## Elongin-C/Elongin-B interacting proteins in human HEK293T cells: Strep-Tactin pull-down versus empty-vector control

Human HEK293T cells transiently expressing Strep-tagged Elongin-C together with MYC-tagged Elongin-B, or an empty tagged vector, were treated with the proteasome inhibitor MG132 before affinity purification on Strep-Tactin resin. Elongin-B and Elongin-C form an adaptor that links BC-box substrate receptors, such as VHL, FEM1B or SOCS-box proteins, to Cullin-2 with RBX1 or to Cullin-5 with RBX2, assembling CRL2 and CRL5 ubiquitin ligases. Blocking the proteasome helps retain ubiquitinated substrates that would otherwise be degraded.

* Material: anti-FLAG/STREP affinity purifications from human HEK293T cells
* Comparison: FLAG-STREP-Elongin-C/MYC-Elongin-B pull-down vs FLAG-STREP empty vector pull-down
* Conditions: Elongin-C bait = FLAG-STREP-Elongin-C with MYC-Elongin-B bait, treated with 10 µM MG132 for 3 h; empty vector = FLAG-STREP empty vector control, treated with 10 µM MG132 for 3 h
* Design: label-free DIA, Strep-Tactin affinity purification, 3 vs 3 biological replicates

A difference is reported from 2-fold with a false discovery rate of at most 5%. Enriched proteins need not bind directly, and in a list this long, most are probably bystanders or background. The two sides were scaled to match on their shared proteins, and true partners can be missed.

Of 423 proteins compared, 135 were enriched.

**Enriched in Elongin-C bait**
* ELOC – Elongin-C  3500-fold, 3/3 agree
* ELOB – Elongin-B  2700-fold, 3/3 agree
* SLC3A2 – Amino acid transporter heavy chain SLC3A2  47-fold, 3/3 agree
* VARS1 – Valine--tRNA ligase  43-fold, 3/3 agree
* SP1 – Transcription factor Sp1  26-fold, 3/3 agree
* DIAPH2 – Protein diaphanous homolog 2  11-fold, 3/3 agree
* CUL5 – Cullin-5  11-fold, 3/3 agree
* CAPZB – F-actin-capping protein subunit beta  7.9-fold, 3/3 agree
* DDB1 – DNA damage-binding protein 1  6.7-fold, 3/3 agree
* MAP4 – Microtubule-associated protein 4  6.1-fold, 3/3 agree
* AMOT – Angiomotin  5.6-fold, 3/3 agree
* PDCD6IP – Programmed cell death 6-interacting protein  4.9-fold, 2/2 agree
* CAPZA1 – F-actin-capping protein subunit alpha-1  4.7-fold, 3/3 agree
* RPS25 – Small ribosomal subunit protein eS25  4.4-fold, 3/3 agree
* ATP1A1 – Sodium/potassium-transporting ATPase subunit alpha-1  3.7-fold, 3/3 agree
* NTPCR – Cancer-related nucleoside-triphosphatase  3.7-fold, 3/3 agree
* UBB/UBC/RPS27A/… – Polyubiquitin-B  3.7-fold, 3/3 agree
* ATXN2L – Ataxin-2-like protein  3.6-fold, 3/3 agree
* PSMB6 – Proteasome subunit beta type-6  3.5-fold, 3/3 agree
* MRPL37 – Large ribosomal subunit protein mL37  3.3-fold, 3/3 agree
* SEC61A1 – Protein transport protein Sec61 subunit alpha isoform 1  3.3-fold, 3/3 agree
* SLC25A3 – Solute carrier family 25 member 3  3-fold, 3/3 agree
* DDX6 – Probable ATP-dependent RNA helicase DDX6  3-fold, 3/3 agree
* PSMA3 – Proteasome subunit alpha type-3  2.9-fold, 3/3 agree
* CNOT1 – CCR4-NOT transcription complex subunit 1  2.9-fold, 3/3 agree
* PSMB1 – Proteasome subunit beta type-1  2.8-fold, 3/3 agree
* NDUFA4 – Cytochrome c oxidase subunit NDUFA4  2.8-fold, 3/3 agree
* SF3B3 – Splicing factor 3B subunit 3  2.7-fold, 3/3 agree
* KPNB1 – Importin subunit beta-1  2.6-fold, 3/3 agree
* HADHB – Trifunctional enzyme subunit beta, mitochondrial  2.4-fold, 3/3 agree
* ATP5F1B – ATP synthase F(1) complex subunit beta, mitochondrial  2.3-fold, 3/3 agree
* ATP5PO – ATP synthase peripheral stalk subunit OSCP, mitochondrial  2.2-fold, 3/3 agree
* LYZ – Lysozyme C  2.2-fold, 3/3 agree
* KPNA2 – Importin subunit alpha-1  2.2-fold, 3/3 agree
* CNOT7 – CCR4-NOT transcription complex subunit 7  2.2-fold, 3/3 agree
* IRS4 – Insulin receptor substrate 4  2.1-fold, 3/3 agree
* HADHA – Trifunctional enzyme subunit alpha, mitochondrial  2.1-fold, 3/3 agree
* HSP90AA1 – Heat shock protein HSP 90-alpha  2.1-fold, 3/3 agree
* USP7 – Ubiquitin carboxyl-terminal hydrolase 7  2-fold, 3/3 agree
* MAGED2 – Melanoma-associated antigen D2  2-fold, 3/3 agree

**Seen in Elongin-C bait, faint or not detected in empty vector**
* ELOA – Elongin-A  3/3 replicates
* CUL2 – Cullin-2  3/3 replicates
* VHL – von Hippel-Lindau disease tumor suppressor  3/3 replicates
* LPCAT3 – Lysophospholipid acyltransferase 5  3/3 replicates
* LRRC42 – Leucine-rich repeat-containing protein 42  3/3 replicates
* RBX1 – E3 ubiquitin-protein ligase RBX1  3/3 replicates
* ASB6 – Ankyrin repeat and SOCS box protein 6  3/3 replicates
* AMN1 – Protein AMN1 homolog  3/3 replicates
* NRBP1 – Nuclear receptor-binding protein  3/3 replicates
* FEM1B – Protein fem-1 homolog B  3/3 replicates
* ZYG11B – Protein zyg-11 homolog B  3/3 replicates
* ZSWIM8 – Zinc finger SWIM domain-containing protein 8  3/3 replicates
* ASB3 – Ankyrin repeat and SOCS box protein 3  3/3 replicates
* CNOT2 – CCR4-NOT transcription complex subunit 2  3/3 replicates
* ZSWIM6 – Zinc finger SWIM domain-containing protein 6  3/3 replicates
* CNOT3 – CCR4-NOT transcription complex subunit 3  3/3 replicates
* TSC22D2 – TSC22 domain family protein 2  3/3 replicates
* TSC22D4 – TSC22 domain family protein 4  3/3 replicates
* CNOT9 – CCR4-NOT transcription complex subunit 9  3/3 replicates
* NEDD8 – Ubiquitin-like protein NEDD8  3/3 replicates
* LRRC58 – Leucine-rich repeat-containing protein 58  3/3 replicates
* ASB8 – Ankyrin repeat and SOCS box protein 8  3/3 replicates
* FEM1A – Protein fem-1 homolog A  3/3 replicates
* BCL2L12 – Bcl-2-like protein 12  3/3 replicates
* SOWAHC – Ankyrin repeat domain-containing protein SOWAHC  3/3 replicates
* CTR9 – RNA polymerase-associated protein CTR9 homolog  3/3 replicates
* PAF1 – RNA polymerase II-associated factor 1 homolog  3/3 replicates
* CNOT10 – CCR4-NOT transcription complex subunit 10  3/3 replicates
* LEO1 – RNA polymerase-associated protein LEO1  3/3 replicates
* CNOT11 – CCR4-NOT transcription complex subunit 11  3/3 replicates
* KLHDC2 – Kelch domain-containing protein 2  3/3 replicates
* PRR14L – Protein PRR14L  3/3 replicates
* ZER1 – Protein zer-1 homolog  3/3 replicates
* ASB1 – Ankyrin repeat and SOCS box protein 1  3/3 replicates
* AJUBA – LIM domain-containing protein ajuba  3/3 replicates
* ZBTB49 – Zinc finger and BTB domain-containing protein 49  3/3 replicates
* LRR1 – Leucine-rich repeat protein 1  3/3 replicates
* SRCIN1 – SRC kinase signaling inhibitor 1  3/3 replicates
* OBI1 – ORC ubiquitin ligase 1  3/3 replicates
* SKIC8 – Superkiller complex protein 8  3/3 replicates
* PLEKHH3 – Pleckstrin homology domain-containing family H member 3  3/3 replicates
* APPBP2 – Amyloid protein-binding protein 2  3/3 replicates
* GOLGB1 – Golgin subfamily B member 1  3/3 replicates
* SOCS2 – Suppressor of cytokine signaling 2  3/3 replicates
* NRBP2 – Nuclear receptor-binding protein 2  3/3 replicates
* COPS3 – COP9 signalosome complex subunit 3  3/3 replicates
* ASB7 – Ankyrin repeat and SOCS box protein 7  3/3 replicates
* SOCS6 – Suppressor of cytokine signaling 6  3/3 replicates
* AMOTL2 – Angiomotin-like protein 2  3/3 replicates
* LRRC28 – Leucine-rich repeat-containing protein 28  3/3 replicates
* NR2F1 – COUP transcription factor 1  3/3 replicates
* FEM1C – Protein fem-1 homolog C  3/3 replicates
* SP2 – Transcription factor Sp2  3/3 replicates
* TSC22D1 – TSC22 domain family protein 1  3/3 replicates
* CNOT6L – CCR4-NOT transcription complex subunit 6-like  3/3 replicates
* KLHL25 – Kelch-like protein 25  3/3 replicates
* DIAPH1 – Protein diaphanous homolog 1  3/3 replicates
* SOWAHA – Ankyrin repeat domain-containing protein SOWAHA  3/3 replicates
* RAB40C – Ras-related protein Rab-40C  3/3 replicates
* PDS5A – Sister chromatid cohesion protein PDS5 homolog A  3/3 replicates
* BBX – HMG box transcription factor BBX  3/3 replicates
* CNOT8 – CCR4-NOT transcription complex subunit 8  3/3 replicates
* HYOU1 – Hypoxia up-regulated protein 1  3/3 replicates
* ANKRD9 – Ankyrin repeat domain-containing protein 9  3/3 replicates
* PRAME – Melanoma antigen preferentially expressed in tumors  3/3 replicates
* CEP170 – Centrosomal protein of 170 kDa  3/3 replicates
* PDZRN3 – E3 ubiquitin-protein ligase PDZRN3  3/3 replicates
* POP1 – Ribonucleases P/MRP protein subunit POP1  3/3 replicates
* KLHDC10 – Kelch domain-containing protein 10  3/3 replicates
* TULP4 – Tubby-related protein 4  3/3 replicates
* RSAD1 – Radical S-adenosyl methionine domain-containing protein 1, mitochondrial  3/3 replicates
* LZTR1 – Leucine-zipper-like transcriptional regulator 1  3/3 replicates
* FHL2 – Four and a half LIM domains protein 2  3/3 replicates
* MTNAP1 – Mitochondrial nucleoid-associated protein 1  3/3 replicates
* MTFR1L – Mitochondrial fission regulator 1-like  3/3 replicates
* RNF187 – E3 ubiquitin-protein ligase RNF187  3/3 replicates
* ZNF503 – Zinc finger protein 503  3/3 replicates
* TRIM44 – Tripartite motif-containing protein 44  3/3 replicates
* DNTTIP1 – Deoxynucleotidyltransferase terminal-interacting protein 1  3/3 replicates
* CERS1 – Ceramide synthase 1  3/3 replicates
* ZNF598 – E3 ubiquitin-protein ligase ZNF598  3/3 replicates
* CALD1 – Caldesmon  3/3 replicates
* TMEM131 – Transmembrane protein 131  3/3 replicates
* TNK2 – Activated CDC42 kinase 1  3/3 replicates
* GPS1 – COP9 signalosome complex subunit 1  3/3 replicates
* TTC13 – Tetratricopeptide repeat protein 13  3/3 replicates
* SUZ12 – Polycomb protein SUZ12  3/3 replicates
* LARP4B – La-related protein 4B  3/3 replicates
* SOWAHD – Ankyrin repeat domain-containing protein SOWAHD  3/3 replicates
* WSB1 – WD repeat and SOCS box-containing protein 1  3/3 replicates
* NR2F6 – Nuclear receptor subfamily 2 group F member 6  3/3 replicates
* RNF7 – RING-box protein 2  3/3 replicates
* NUP188 – Nucleoporin NUP188  3/3 replicates
* EPOP – Elongin BC and Polycomb repressive complex 2-associated protein  3/3 replicates
* PTOV1 – Prostate tumor-overexpressed gene 1 protein  3/3 replicates

The bait pair co-purifies the expected ligase scaffold: Cullin-2, RBX1 and Elongin-A were detected only with the bait, and Cullin-5 was enriched about 10-fold. It also recovers many BC-box substrate receptors, including VHL, FEM1B, ZYG11B, ZSWIM8, LRR1, ASB3 and ASB6. Both baits were overexpressed, so some modestly enriched abundant proteins, such as transporters and cytoskeletal proteins, may bind nonspecifically rather than being true partners.